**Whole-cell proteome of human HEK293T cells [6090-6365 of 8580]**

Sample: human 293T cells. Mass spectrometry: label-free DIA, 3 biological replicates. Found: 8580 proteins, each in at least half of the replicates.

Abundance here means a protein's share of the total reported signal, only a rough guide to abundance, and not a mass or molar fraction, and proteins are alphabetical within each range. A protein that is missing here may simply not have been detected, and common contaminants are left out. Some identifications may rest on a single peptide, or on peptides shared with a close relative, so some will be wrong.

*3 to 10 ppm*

  ABCC5
  ABHD16A
  ACD
  AGA
  AGGF1
  AGPAT1
  ALAS1
  ALDH1A1
  ALG10/ALG10B
  ALG12
  ALG14
  ALMS1
  ANK3
  ANKZF1
  AP1S3
  ARAF
  ARHGEF10L
  ARRB1
  ATAT1
  ATG16L1
  ATXN7L3
  B3GALT1
  B4GALT1
  BAG5
  BAP1
  BCAP29
  BCL11B
  BICRA
  BLOC1S3
  BLOC1S5
  BMP2K
  BOLA3
  BTBD2
  BTN2A1
  C14orf119
  C17orf49
  C19orf47
  CD55
  CENPS
  CEP78
  CETN3
  CFAP97
  CHKA
  CIC
  CIR1
  CLN5
  CNK3/IPCEF1/CNKSR3
  CNOT7
  CNPY4
  COL28A1
  COMMD6
  COMMD7
  COMTD1
  COX18
  CPE
  CRADD
  CRAT
  CTDNEP1
  CTNNBIP1
  CYFIP2
  DBF4
  DCAF6
  DCUN1D4
  DDX60
  DGCR6/DGCR6L
  DHX35
  DIPK2A
  DNAJB2
  DNAJC6
  DNAL1
  DUSP9
  EEF1AKMT4
  ELL
  ELOVL1
  EPHB3
  EPHB4
  EPS8
  ERBB2
  ERCC6
  EXO1
  FAAP100
  FAM174A
  FAM193A
  FANCA
  FARP1
  FASTKD1
  FBLIM1
  FBXO9
  FEM1B
  FGFR1OP2
  FKBP7
  FOXP1
  FRMD8
  GABPB1
  GAS1
  GGNBP2
  GLB1L2
  GLRX2
  GMFG
  GORAB
  GULP1
  Toll-like receptor 9 (H0Y858)
  HERC1
  HERC5
  HIGD1A
  HSP90AA4P
  HSPB6
  HYCC1
  IFT20
  ILRUN
  INPP5B
  IQSEC1
  ITGA3
  ITSN2
  JMY
  KANSL2
  KDM1B
  KIAA1191
  KIF3B
  KIRREL1
  KLHL11
  KLHL42
  KPNA5
  LIAS
  LIN37
  LRRN4
  MAD2L2
  MALSU1
  MAN1B1
  MAPKAPK3
  MARCHF7
  MCRS1
  MED9
  MGAT1
  MMADHC
  MMS22L
  MSMO1
  MSRA
  MT-ND4
  MTHFR
  MTNAP1
  MTRF1L
  MYD88
  MYO9B
  NAGLU
  NAT1
  NGLY1
  NHSL3
  P3H3
  PACS1
  PACS2
  PANX1
  PARP14
  PARP9
  PBXIP1
  PCBD2
  PIGBOS1
  PIGG
  PLA2G15
  PPCDC
  PPP2R5A
  PRAME
  PRDM10
  PRKACA
  PRKCB
  PRXL2C
  PTPN9
  PTTG1/PTTG2
  PUSL1
  PYCARD
  PYURF
  QPRT
  RADIL
  RAF1
  RAI1
  RALGPS2
  RBM18
  RBM23
  REPIN1
  RGS19
  RHOT1
  RLIM
  RNF13
  RNF141
  RNF187
  RNF213
  RPP21
  RTN1
  S100P
  SAPCD2
  SARG
  SARM1
  SAV1
  SCG2
  SDHAF3
  SDHD
  SELENOH
  SELENOO
  SEPHS2
  SEPTIN5
  SFT2D3
  SFXN2
  SIK2
  SINHCAF
  SIVA1
  SLC16A10
  SLC18B1
  SLC23A2
  SLC35F6
  SLC9A6
  SLIT1
  SMAD3
  SMC1B
  SMUG1
  SP3
  SPAG1
  SREK1IP1
  STRADA
  STX3
  SUMF1
  SUSD5
  TADA2A
  TADA2B
  TAF9B
  TAX1BP1
  TBC1D22A
  TBCEL
  TCEAL1
  TCF4
  TEAD4
  TECPR2
  TERF1
  TGIF2
  TGM2
  THEMIS2
  TINF2
  TJAP1
  TLK1
  TMEM123
  TMEM164
  TMEM223
  TNFRSF10B
  TRAF3IP1
  TRIT1
  TRPS1
  TSC1
  TUBB1
  TUBGCP6
  UBE2J2
  UBTD2
  UPK3BL1/UPK3BL2
  USP32
  USP42
  VPS26C
  VPS37B
  VPS39
  VPS50
  WASH6P
  WASHC2C
  WDR37
  WDR83
  WRN
  XPA
  XRCC3
  YAF2
  YIPF3
  ZBED1
  ZC2HC1A
  ZDHHC3
  ZDHHC5
  ZFHX4
  ZKSCAN8
  ZNF106
  ZNF451
  ZNF672
  ZNHIT1